Glucosidase 2 subunit beta (Prkcsh) in Mus musculus (entries 1 to 261 of 522)

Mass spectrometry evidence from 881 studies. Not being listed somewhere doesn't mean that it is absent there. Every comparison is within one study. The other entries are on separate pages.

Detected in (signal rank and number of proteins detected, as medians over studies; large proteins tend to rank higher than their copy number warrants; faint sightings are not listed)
MIN6 cells	rank 74 of 5600 (2 studies, 64 to 84)
orthotopic ovarian tumor	rank 40 of 930 (1 study)
pancreatic islets	rank 140 of 5500 (7 studies, 51 to 290)
seminal vesicle	rank 56 of 560 (1 study)
bone marrow inflammatory monocytes	rank 200 of 6700 (1 study)
sublingual gland	rank 160 of 3900 (1 study)
cardiac outflow tract	rank 210 of 6200 (1 study)
mIMCD-3 cells	rank 220 of 5100 (2 studies, 110 to 340)
podocytes	rank 240 of 5500 (2 studies, 140 to 330)
late 1-cell embryo	rank 240 of 5200 (2 studies, 220 to 240)
MII oocytes	rank 240 of 5200 (3 studies, 210 to 680)
pancreatic cancer cells	rank 280 of 7100 (1 study)
calvarial osteoblasts	rank 240 of 4800 (1 study)
pancreatic beta cells	rank 180 of 2700 (2 studies, 170 to 190)
femur	rank 280 of 6200 (1 study)
Y1 cells	rank 210 of 3400 (1 study)
NSC-34 cells	rank 290 of 6300 (1 study)
intestine	rank 280 of 6000 (4 studies, 190 to 1300)
pancreatic epithelial cells	rank 280 of 5400 (1 study)
tenocytes	rank 300 of 6200 (1 study)
skin fibroblasts	rank 280 of 5400 (1 study)
Paneth cells (Mus musculus with Salmonella enterica)	rank 260 of 4600 (1 study)
mast cells	rank 320 of 6600 (1 study)
intestinal organoids	rank 270 of 4600 (3 studies, 160 to 420)
GT1-7 cells	rank 240 of 3700 (1 study)
Neuro-2a cells	rank 290 of 5200 (4 studies, 250 to 360)
J774A.1 cells	rank 320 of 5900 (1 study)
primary hepatocytes	rank 290 of 4900 (2 studies, 120 to 460)
peritoneal mast cells	rank 280 of 4700 (1 study)
MutuDC cells	rank 340 of 6400 (1 study)
kidney medullary cells	rank 280 of 4200 (1 study)
intestinal epithelial cells	rank 360 of 7300 (1 study)
late 2-cell embryo	rank 310 of 5200 (2 studies, 300 to 330)
ovary	rank 370 of 6900 (2 studies, 290 to 440)
pelvis	rank 340 of 6100 (1 study)
Paneth cells	rank 300 of 4600 (1 study)
hematopoietic progenitor cells	rank 360 of 6600 (1 study)
inhibitory forebrain neurons	rank 280 of 3800 (1 study)
bEnd.3 cells	rank 340 of 5300 (2 studies, 250 to 420)
cardiac endothelial cells	rank 220 of 2100 (1 study)
small intestine epithelium	rank 310 of 4200 (2 studies, 260 to 360)
lung adenocarcinoma cells	rank 360 of 5500 (1 study)
forearm bone	rank 390 of 6400 (1 study)
small cell lung cancer cells	rank 370 of 5700 (1 study)
RAW264.7 cells	rank 340 of 4900 (5 studies, 84 to 710)
lymph node fibroblastic reticular cells	rank 260 of 2800 (1 study)
spinal cord macrophages	rank 450 of 8400 (1 study)
E0771 cells	rank 390 of 6000 (1 study)
NCU10K cells	rank 300 of 3600 (1 study)
large intestine	rank 430 of 7300 (1 study)
muscle stem cells	rank 390 of 5900 (2 studies, 330 to 440)
bone marrow-derived dendritic cells (Mus musculus with Murine coronavirus)	rank 260 of 2600 (1 study)
prostate	rank 290 of 3100 (2 studies, 260 to 310)
renal proximal tubule cells	rank 230 of 2000 (1 study)
microglia	rank 390 of 5600 (10 studies, middle half 310 to 570)
reprogrammed hepatocytes	rank 330 of 3800 (1 study)
cultured hippocampal neurons	rank 350 of 4400 (1 study)
KP-1 cells	rank 320 of 3600 (1 study)
colon epithelium (Mus musculus with Citrobacter rodentium)	rank 420 of 6300 (1 study)
abscess interface (Mus musculus with Staphylococcus aureus)	rank 250 of 2200 (1 study)
pericytes	rank 380 of 5000 (1 study)
colon epithelial cells	rank 380 of 4700 (5 studies, 190 to 710)
splenic red pulp macrophages	rank 440 of 6400 (1 study)
EpH4 cells	rank 240 of 1800 (1 study)
AML12 cells	rank 360 of 4100 (3 studies, 350 to 530)
thymus	rank 500 of 7800 (3 studies, 440 to 620)
bone marrow neutrophils	rank 360 of 4000 (3 studies, 320 to 890)
pancreatic cancer organoids	rank 410 of 5100 (1 study)
macrophages	rank 420 of 5500 (2 studies, 400 to 440)
spermatocytes	rank 480 of 7000 (1 study)
hepatocytes	rank 420 of 5300 (4 studies, 36 to 730)
Hoxb8-FL cells	rank 290 of 2600 (1 study)
forebrain excitatory neurons	rank 400 of 4700 (1 study)
LM3 cells	rank 440 of 5800 (1 study)
activated CD4+ T cells	rank 400 of 4600 (2 studies, 340 to 460)
cortical cultures	rank 310 of 2700 (2 studies, 160 to 460)
KPK cells	rank 360 of 3700 (1 study)
blood progenitor cells	rank 550 of 8300 (1 study)
gonadal white adipocytes	rank 530 of 7600 (1 study)
neural stem cells	rank 360 of 3600 (4 studies, 220 to 830)
kidney tubules	rank 480 of 6100 (2 studies, 410 to 540)
peritoneal macrophages	rank 510 of 6800 (1 study)
alveolar type 2 cells	rank 380 of 3700 (1 study)
cortical cultures (Mus musculus with Human alphaherpesvirus 1)	rank 400 of 4100 (1 study)
leukemia stem cells	rank 490 of 6100 (2 studies, 440 to 550)
NIH-3T3 cells	rank 420 of 4300 (9 studies, middle half 350 to 540)
subcutaneous white adipose tissue	rank 500 of 6100 (3 studies, 490 to 770)
3T3-L1 adipocytes	rank 350 of 3000 (1 study)
proximal colon	rank 490 of 5900 (1 study)
lineage-negative bone marrow cells	rank 410 of 4000 (1 study)
fibroblasts	rank 520 of 6400 (2 studies, 400 to 620)
submandibular gland	rank 400 of 3900 (1 study)
forebrain	rank 560 of 7600 (1 study)
spinal cord neural stem cells	rank 480 of 5400 (1 study)
small intestine	rank 510 of 6000 (2 studies, 420 to 600)
type II pneumocytes	rank 260 of 1600 (1 study)
gonadal adipose tissue	rank 530 of 6400 (1 study)
primary myoblasts	rank 470 of 5000 (2 studies, 320 to 620)
pulmonary artery smooth muscle cells	rank 310 of 2200 (1 study)
RAW264.7 cells (Mus musculus with Streptococcus suis)	rank 350 of 2800 (1 study)
embryonic fibroblasts	rank 470 of 4800 (26 studies, middle half 370 to 610)
peritoneal exudate cells	rank 470 of 4700 (1 study)
cultured microglia	rank 570 of 7000 (1 study)
embryo	rank 500 of 5400 (2 studies, 340 to 660)
Renca cells	rank 210 of 920 (1 study)
BMA3.1A7 cells	rank 510 of 5500 (1 study)
immortalized bone marrow-derived macrophages	rank 460 of 4400 (5 studies, 400 to 550)
posterior presomitic mesoderm	rank 600 of 7400 (1 study)
neuroblastoma tumor	rank 630 of 8200 (2 studies, 620 to 640)
natural killer cells	rank 480 of 4600 (2 studies, 420 to 530)
gonadal white adipose tissue	rank 230 of 1000 (1 study)
blood basophils	rank 440 of 3700 (1 study)
liver-recruited macrophages	rank 490 of 4600 (1 study)
sperm	rank 470 of 4200 (3 studies, 250 to 720)
distal colon	rank 560 of 6000 (1 study)
Hoxb8 progenitor cells	rank 510 of 4800 (1 study)
spleen	rank 590 of 6300 (12 studies, middle half 510 to 700)
MC3T3 cells	rank 160 of 480 (1 study)
hematopoietic stem cells	rank 290 of 1500 (3 studies, 280 to 760)
intestinal crypts	rank 450 of 3800 (2 studies, 130 to 780)
somites	rank 640 of 7500 (1 study)
anterior presomitic mesoderm	rank 650 of 7500 (1 study)
calvaria	rank 500 of 4600 (1 study)
AML cells	rank 560 of 5600 (1 study)
kidney abscess (Mus musculus with Staphylococcus aureus)	rank 340 of 2100 (1 study)
spermatogonia	rank 580 of 5900 (2 studies, 450 to 710)
epididymal white adipose tissue	rank 520 of 4800 (5 studies, 330 to 1400)
pancreas	rank 520 of 4800 (4 studies, 420 to 680)
Ba/F3 cells	rank 530 of 4900 (3 studies, 500 to 650)
preosteoclasts	rank 570 of 5600 (1 study)
brain endothelial cells	rank 430 of 3100 (7 studies, 360 to 520)
glomeruli	rank 760 of 9700 (1 study)
TtT/GF cells	rank 340 of 2000 (1 study)
IMG microglial cells	rank 690 of 7700 (2 studies, 680 to 700)
BV-2 cells	rank 610 of 6000 (5 studies, 180 to 1200)
cancer-associated fibroblasts	rank 590 of 5500 (1 study)
cortical GFP-negative cells	rank 500 of 3900 (2 studies, 440 to 560)
embryonic cerebral cortex	rank 630 of 6200 (2 studies, 420 to 830)
germinal vesicle oocytes	rank 490 of 3800 (2 studies, 370 to 620)
visceral adipose tissue	rank 640 of 6300 (2 studies, 360 to 920)
jejunum	rank 540 of 4500 (4 studies, 310 to 580)
marginal zone B cells	rank 570 of 4900 (1 study)
neural retina	rank 650 of 6200 (2 studies, 620 to 680)
colon absorptive progenitor cells	rank 330 of 1600 (1 study)
bone marrow-derived dendritic cells	rank 440 of 2900 (2 studies, 240 to 640)
splenic marginal zone B cells	rank 580 of 4900 (1 study)
Purkinje cells	rank 420 of 2600 (1 study)
oocytes	rank 370 of 2000 (8 studies, middle half 200 to 390)
Th2 cells	rank 710 of 7200 (2 studies, 400 to 1000)
dorsal root ganglion	rank 750 of 7900 (3 studies, 550 to 1200)
RIL-175 cells	rank 370 of 1900 (1 study)
lung fibroblasts	rank 720 of 7100 (1 study)
Hoxb8-derived macrophages	rank 610 of 5100 (2 studies, 440 to 790)
colon enterocytes	rank 330 of 1500 (1 study)
hepatoma cells	rank 800 of 8600 (1 study)
colon secretory progenitor cells	rank 290 of 1100 (1 study)
CD8+ T cells	rank 700 of 6500 (15 studies, middle half 580 to 840)
testis	rank 620 of 5200 (9 studies, middle half 460 to 690)
cytotoxic T cells	rank 710 of 6600 (5 studies, 540 to 840)
liver	rank 590 of 4500 (97 studies, middle half 450 to 760)
trachea	rank 320 of 1300 (1 study)
small mesenteric artery	rank 290 of 1100 (1 study)
colon	rank 510 of 3300 (12 studies, middle half 460 to 570)
thoracic aorta	rank 790 of 7900 (1 study)
MEF cells	rank 640 of 5100 (1 study)
γδT17 cells	rank 700 of 6100 (1 study)
spinal cord stem cell cultures	rank 630 of 4900 (1 study)
stomach	rank 790 of 7700 (3 studies, 760 to 970)
activated splenocytes	rank 640 of 5000 (1 study)
CLU177 cells	rank 580 of 4100 (1 study)
cortical astrocytes	rank 560 of 3900 (2 studies, 340 to 790)
primary neurons	rank 870 of 9200 (1 study)
CD4+ T cells	rank 710 of 6100 (9 studies, middle half 610 to 850)
head	rank 700 of 5800 (1 study)
lens	rank 510 of 3100 (2 studies, 280 to 740)
bone marrow	rank 620 of 4400 (4 studies, 430 to 1400)
activated T cells	rank 440 of 2300 (1 study)
ML-1 cells	rank 770 of 7000 (1 study)
pluripotent stem cells	rank 780 of 7000 (1 study)
fetal liver HSPCs	rank 570 of 3800 (1 study)
colon crypt stem cells	rank 380 of 1600 (1 study)
osteoclasts	rank 550 of 3400 (1 study)
CGR8 cells	rank 730 of 6000 (1 study)
naive CD8+ T cells	rank 640 of 4700 (2 studies, 520 to 770)
retina	rank 520 of 3100 (15 studies, middle half 450 to 630)
preMegE bone marrow progenitors	rank 610 of 4200 (1 study)
colon (Mus musculus with Citrobacter rodentium)	rank 650 of 4700 (1 study)
spleen B cells	rank 730 of 5900 (2 studies, 630 to 830)
circle of Willis	rank 600 of 4000 (1 study)
cortico-hippocampal neurons	rank 590 of 3800 (1 study)
glomerular endothelial cells	rank 610 of 4000 (1 study)
granulosa cells	rank 550 of 3200 (1 study)
kidney glomerulus	rank 930 of 8800 (1 study)
preCFU-E bone marrow progenitors	rank 660 of 4400 (1 study)
round spermatids	rank 790 of 6100 (2 studies, 710 to 860)
colonic mucus	rank 400 of 1500 (1 study)
lung tumor	rank 720 of 5000 (2 studies, 600 to 840)
neocortex	rank 740 of 5100 (1 study)
subcutaneous adipose tissue	rank 810 of 6200 (2 studies, 680 to 950)
MPC3 cells	rank 520 of 2500 (1 study)
4-cell embryo	rank 620 of 3600 (2 studies, 350 to 900)
embryonic stem cells	rank 740 of 5000 (25 studies, middle half 660 to 920)
adipose tissue	rank 840 of 6500 (1 study)
cortical neurons	rank 740 of 4900 (9 studies, middle half 440 to 1100)
dentate gyrus	rank 660 of 3800 (2 studies, 560 to 760)
Hepa 1-6 cells	rank 840 of 6100 (2 studies, 790 to 900)
naive CD4+ T cells	rank 630 of 3500 (4 studies, 460 to 860)
cornea	rank 360 of 1100 (1 study)
kidney	rank 770 of 5100 (27 studies, middle half 640 to 970)
glomerulus	rank 700 of 4200 (5 studies, 480 to 1000)
alveolar macrophages	rank 680 of 4000 (1 study)
liver endothelial cells	rank 700 of 4100 (1 study)
mesangial cells	rank 650 of 3500 (1 study)
lung	rank 780 of 5000 (21 studies, middle half 520 to 840)
superior mesenteric artery	rank 540 of 2400 (1 study)
C2C12 cells	rank 870 of 6100 (2 studies, 830 to 910)
sciatic nerve	rank 900 of 6400 (5 studies, 700 to 940)
activated B cells	rank 1000 of 7800 (2 studies, 790 to 1200)
tail tendon	rank 550 of 2300 (1 study)
full-grown oocytes	rank 640 of 3200 (2 studies, 360 to 930)
bone marrow monocytes	rank 730 of 4100 (1 study)
cerebral microvessels	rank 550 of 2300 (1 study)
astrocytes	rank 950 of 6800 (2 studies, 270 to 1600)
gastric epithelial cells	rank 760 of 4400 (1 study)
blastocyst	rank 760 of 4300 (4 studies, 400 to 1100)
paw skin	rank 960 of 6900 (2 studies, 880 to 1100)
C2C12 myotubes	rank 710 of 3700 (4 studies, 540 to 1300)
bone marrow pro/pre-B cells	rank 760 of 4200 (1 study)
cortical neurons (Mus musculus with West Nile virus)	rank 820 of 4800 (1 study)
bone marrow-derived macrophages	rank 720 of 3600 (13 studies, middle half 640 to 890)
LSK hematopoietic stem and progenitor cells	rank 470 of 1500 (1 study)
pre-B cells	rank 670 of 3000 (2 studies, 520 to 820)
spleen T cells	rank 710 of 3300 (1 study)
B16 cells	rank 920 of 5600 (1 study)
brown adipose tissue	rank 770 of 3800 (12 studies, middle half 690 to 860)
oocytes and preimplantation embryos	rank 650 of 2600 (1 study)
gastruloids	rank 900 of 5000 (1 study)
midbrain	rank 910 of 5100 (1 study)
neural progenitor cells	rank 620 of 2400 (3 studies, 570 to 1000)
lung neutrophils	rank 810 of 4000 (2 studies, 640 to 980)
hippocampal neurons	rank 1100 of 7300 (2 studies, 910 to 1300)
aorta	rank 680 of 2800 (6 studies, 580 to 930)
nucleus pulposus	rank 840 of 4300 (1 study)
iKras PDAC cells	rank 930 of 5100 (1 study)
Th17 cells	rank 880 of 4600 (2 studies, 850 to 910)
back skin	rank 780 of 3600 (1 study)
dentate gyrus granule cell layer	rank 800 of 3700 (1 study)
cochlea	rank 470 of 1300 (1 study)
MH22a cells	rank 1100 of 6300 (1 study)
hippocampal CA pyramidal cell layer	rank 820 of 3800 (1 study)
tendon	rank 730 of 3000 (2 studies, 440 to 1000)
lacrimal gland	rank 510 of 1500 (1 study)
brainstem	rank 950 of 5000 (2 studies, 870 to 1000)
T cells	rank 960 of 5100 (4 studies, 430 to 1800)
LLC cells	rank 1000 of 5500 (1 study)
colon tuft cells	rank 390 of 830 (1 study)
C2C12 myoblasts	rank 560 of 1700 (1 study)
cortical thymic epithelial cells	rank 740 of 2900 (1 study)
ileum (Mus musculus with Schistosoma mansoni)	rank 450 of 1100 (1 study)
liver sinusoidal endothelial cells	rank 1100 of 6500 (1 study)
rod photoreceptors	rank 450 of 1100 (1 study)